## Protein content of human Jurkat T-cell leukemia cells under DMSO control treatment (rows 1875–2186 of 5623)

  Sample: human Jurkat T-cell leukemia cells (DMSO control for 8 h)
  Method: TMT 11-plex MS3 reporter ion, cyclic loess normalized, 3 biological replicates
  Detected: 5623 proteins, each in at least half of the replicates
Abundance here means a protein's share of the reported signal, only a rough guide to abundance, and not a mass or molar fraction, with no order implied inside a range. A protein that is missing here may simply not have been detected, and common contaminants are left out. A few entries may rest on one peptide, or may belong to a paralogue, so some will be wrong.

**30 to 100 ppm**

| Symbol | Accession |
| --- | --- |
| AAAS | Q9NRG9 |
| AARSD1 | Q9BTE6 |
| ABHD10 | Q9NUJ1 |
| ACAA1 | P09110 |
| ADNP | Q9H2P0 |
| ALG1 | Q9BT22 |
| AMPD2 | Q01433 |
| ANAPC7 | Q9UJX3 |
| ANKFY1 | Q9P2R3 |
| AP2S1 | P53680 |
| APPL1 | Q9UKG1 |
| ARF6 | P62330 |
| ARFGEF1 | Q9Y6D6 |
| ARFIP1 | P53367 |
| ARGLU1 | Q9NWB6 |
| ARHGAP45 | Q92619 |
| ASB5 | Q8WWX0 |
| ASRGL1 | Q7L266 |
| ATAD2 | Q6PL18 |
| ATF1 | P18846 |
| ATP5MF | P56134 |
| ATP6V1G1 | O75348 |
| BCAS2 | O75934 |
| BCAT2 | O15382 |
| BCCIP | Q9P287 |
| BCL11B | Q9C0K0 |
| BPNT2 | Q9NX62 |
| BUB1B | O60566 |
| BUD31 | P41223 |
| C11orf98 | E9PRG8 |
| C8orf33 | Q9H7E9 |
| CASKIN2 | Q8WXE0 |
| CASP3 | P42574 |
| CBX1 | P83916 |
| CCDC12 | Q8WUD4 |
| CCDC134 | Q9H6E4 |
| CCDC168 | Q8NDH2 |
| CCDC25 | Q86WR0 |
| CCNK | O75909 |
| CD2BP2 | O95400 |
| CD3E | P07766 |
| CD3G | P09693 |
| CDKN2AIP | Q9NXV6 |
| CFDP1 | Q9UEE9 |
| CHAF1B | Q13112 |
| CHEK1 | O14757 |
| CHEK2 | O96017 |
| CHID1 | Q9BWS9 |
| CMAS | Q8NFW8 |
| CMTR1 | Q8N1G2 |
| CNOT3 | O75175 |
| CNOT9 | Q92600 |
| COX6C | P09669 |
| COX7C | P15954 |
| CPSF2 | Q9P2I0 |
| CSRP1 | P21291 |
| CUL1 | Q13616 |
| CUTA | O60888 |
| DCAF7 | P61962 |
| DCTN3 | O75935 |
| DCTN4 | Q9UJW0 |
| DCUN1D1 | Q96GG9 |
| DDX49 | Q9Y6V7 |
| DDX54 | Q8TDD1 |
| DGKA | P23743 |
| DHRS4 | Q9BTZ2 |
| DHX29 | Q7Z478 |
| DIABLO | Q9NR28 |
| DIDO1 | Q9BTC0 |
| DNAJC13 | O75165 |
| DOHH | Q9BU89 |
| DUS3L | Q96G46 |
| DYNLRB1/DYNLRB2 | Q9NP97 |
| EED | O75530 |
| EIF4G3 | O43432 |
| ELOA | Q14241 |
| EMC7 | Q9NPA0 |
| ENY2 | Q9NPA8 |
| EPHX1 | P07099 |
| EPS15 | P42566 |
| ERCC6L | Q2NKX8 |
| ERG28 | Q9UKR5 |
| ERI1 | Q8IV48 |
| ETS1 | P14921 |
| EXOC4 | Q96A65 |
| EXOC8 | Q8IYI6 |
| FAM50A | Q14320 |
| FAM98A | Q8NCA5 |
| FLYWCH2 | Q96CP2 |
| FTL | P02792 |
| GABPB1 | Q06547 |
| GALK1 | P51570 |
| GINS3 | Q9BRX5 |
| GLMN | Q92990 |
| GLTP | Q9NZD2 |
| GMPPA | Q96IJ6 |
| GOLGA4 | Q13439 |
| GOLGB1 | Q14789 |
| GOPC | Q9HD26 |
| GORASP2 | Q9H8Y8 |
| GPATCH4 | Q5T3I0 |
| GSN | P06396 |
| GSTK1 | Q9Y2Q3 |
| GTF2A2 | P52657 |
| GTF2B | Q00403 |
| GTF3C4 | Q9UKN8 |
| GTPBP10 | A4D1E9 |
| GYG1 | P46976 |
| HDHD5 | Q9BXW7 |
| HEATR3 | Q7Z4Q2 |
| HGS | O14964 |
| HIF1AN | Q9NWT6 |
| HIRIP3 | Q9BW71 |
| HSD17B12 | Q53GQ0 |
| IER3IP1 | Q9Y5U9 |
| IGBP1 | P78318 |
| ILK | Q13418 |
| IPO11 | Q9UI26 |
| ITGB1 | P05556 |
| ITM2A | O43736 |
| IWS1 | Q96ST2 |
| KDM8 | Q8N371 |
| KIF3A | Q9Y496 |
| KIF4A | O95239 |
| KIFC1 | Q9BW19 |
| KRI1 | Q8N9T8 |
| L1CAM | P32004 |
| LANCL1 | O43813 |
| LARP4 | Q71RC2 |
| LARS2 | Q15031 |
| LCMT1 | Q9UIC8 |
| LEF1 | Q9UJU2 |
| LGALS3BP | Q08380 |
| LIMS1 | P48059 |
| LNPEP | Q9UIQ6 |
| LSS | P48449 |
| M6PR | P20645 |
| MACF1 | Q9UPN3 |
| MACROH2A2 | Q9P0M6 |
| MAGT1 | Q9H0U3 |
| MAP1LC3B2/MAP1LC3B/MAP1LC3A | A6NCE7 |
| MAP1S | Q66K74 |
| MAP9 | Q49MG5 |
| MAPK1IP1L | Q8NDC0 |
| MAPK3 | P27361 |
| MAPKAPK2 | P49137 |
| MCMBP | Q9BTE3 |
| MED15 | Q96RN5 |
| METAP1 | P53582 |
| METTL13 | Q8N6R0 |
| MMS19 | Q96T76 |
| MORF4L1 | Q9UBU8 |
| MPHOSPH10 | O00566 |
| MRPL19 | P49406 |
| MRPL44 | Q9H9J2 |
| MT-ATP8 | P03928 |
| MVD | P53602 |
| NAE1 | Q13564 |
| NCAPG2 | Q86XI2 |
| NDUFA10 | O95299 |
| NDUFS5 | O43920 |
| NDUFV1 | P49821 |
| NELFA | Q9H3P2 |
| NELFCD | Q8IXH7 |
| NELFE | P18615 |
| NHLRC2 | Q8NBF2 |
| NIP7 | Q9Y221 |
| NKRF | O15226 |
| NME2P1 | O60361 |
| NOC4L | Q9BVI4 |
| NOL6 | Q9H6R4 |
| NOP16 | Q9Y3C1 |
| NSMCE3 | Q96MG7 |
| NUP160 | Q12769 |
| NUP188 | Q5SRE5 |
| NUP37 | Q8NFH4 |
| NUP58 | Q9BVL2 |
| OAT | P04181 |
| OCIAD1 | Q9NX40 |
| OSGEP | Q9NPF4 |
| PAK1IP1 | Q9NWT1 |
| PALS2 | Q9NZW5 |
| PAPOLA | P51003 |
| PC | P11498 |
| PDHA1 | P08559 |
| PDLIM5 | Q96HC4 |
| PDXP | Q96GD0 |
| PEX14 | O75381 |
| PEX19 | P40855 |
| PFKL | P17858 |
| PGP | A6NDG6 |
| PGRMC1 | O00264 |
| PGRMC2 | O15173 |
| PHF3 | Q92576 |
| PIK3R1 | P27986 |
| PIN4 | Q9Y237 |
| PLK1 | P53350 |
| POLE3 | Q9NRF9 |
| POLR1E | Q9GZS1 |
| POLR2G | P62487 |
| POLR2J/POLR2J3/POLR2J2 | P52435 |
| POLR2K | P53803 |
| POLR2L | P62875 |
| POR | P16435 |
| PPHLN1 | Q8NEY8 |
| PPIG | Q13427 |
| PPIL3 | Q9H2H8 |
| PPP1CC | P36873 |
| PPP6R1 | Q9UPN7 |
| PQBP1 | O60828 |
| PRC1 | O43663 |
| PREB | Q9HCU5 |
| PRIM1 | P49642 |
| PRIM2 | P49643 |
| PRKAA1 | Q13131 |
| PSMB8 | P28062 |
| PSMB9 | P28065 |
| PSMD9 | O00233 |
| PTMS | P20962 |
| PTRHD1 | Q6GMV3 |
| PWP1 | Q13610 |
| PYCR1 | P32322 |
| RAB21 | Q9UL25 |
| RANBP9 | Q96S59 |
| RBM10 | P98175 |
| RBM42 | Q9BTD8 |
| RCL1 | Q9Y2P8 |
| RCN2 | Q14257 |
| RCSD1 | Q6JBY9 |
| RELA | Q04206 |
| ROCK2 | O75116 |
| RP2 | O75695 |
| RPL37 | P61927 |
| RPP30 | P78346 |
| RPRD1A | Q96P16 |
| RPRD2 | Q5VT52 |
| RRBP1 | Q9P2E9 |
| RTN3 | O95197 |
| RWDD1 | Q9H446 |
| RWDD2B | P57060 |
| SBDS | Q9Y3A5 |
| SBNO1 | A3KN83 |
| SCAMP1 | O15126 |
| SCAMP2 | O15127 |
| SCAMP3 | O14828 |
| SCFD1 | Q8WVM8 |
| SCML2 | Q9UQR0 |
| SEC63 | Q9UGP8 |
| SELENOH | Q8IZQ5 |
| SH3GL1 | Q99961 |
| SIN3A | Q96ST3 |
| SKP2 | Q13309 |
| SLC16A1 | P53985 |
| SLC25A31 | Q9H0C2 |
| SMARCAD1 | Q9H4L7 |
| SMNDC1 | O75940 |
| SMYD3 | Q9H7B4 |
| SMYD5 | Q6GMV2 |
| SOAT1 | P35610 |
| SPAG9 | O60271 |
| SPN | P16150 |
| SRP19 | P09132 |
| SRSF4 | Q08170 |
| STXBP2 | Q15833 |
| STXBP3 | O00186 |
| SUGP2 | Q8IX01 |
| SUN2 | Q9UH99 |
| SUPV3L1 | Q8IYB8 |
| SYAP1 | Q96A49 |
| SYNGR2 | O43760 |
| THOC6 | Q86W42 |
| TIMELESS | Q9UNS1 |
| TM9SF3 | Q9HD45 |
| TMA16 | Q96EY4 |
| TMED8 | Q6PL24 |
| TMEM205 | Q6UW68 |
| TMEM214 | Q6NUQ4 |
| TMEM43 | Q9BTV4 |
| TMX2 | Q9Y320 |
| TMX3 | Q96JJ7 |
| TOMM20 | Q15388 |
| TOX4 | O94842 |
| TPMT | P51580 |
| TRAM1 | Q15629 |
| TRIM33 | Q9UPN9 |
| TRMT5 | Q32P41 |
| TRRAP | Q9Y4A5 |
| TSG101 | Q99816 |
| UBE2C | O00762 |
| UBE4A | Q14139 |
| UBFD1 | O14562 |
| UBR5 | O95071 |
| UQCRQ | O14949 |
| USP24 | Q9UPU5 |
| USP47 | Q96K76 |
| USP48 | Q86UV5 |
| UTP4 | Q969X6 |
| VPS25 | Q9BRG1 |
| VPS26C | O14972 |
| VPS4A | Q9UN37 |
| WAPL | Q7Z5K2 |
| WASHC2C/WASHC2A | Q9Y4E1 |
| WRNIP1 | Q96S55 |
| XRCC1 | P18887 |
| YIPF5 | Q969M3 |
| YLPM1 | P49750 |
| YRDC | Q86U90 |
| ZC3H18 | Q86VM9 |
| ZC3H4 | Q9UPT8 |
| ZFR | Q96KR1 |
| ZNF512 | Q96ME7 |
| ZNF638 | Q14966 |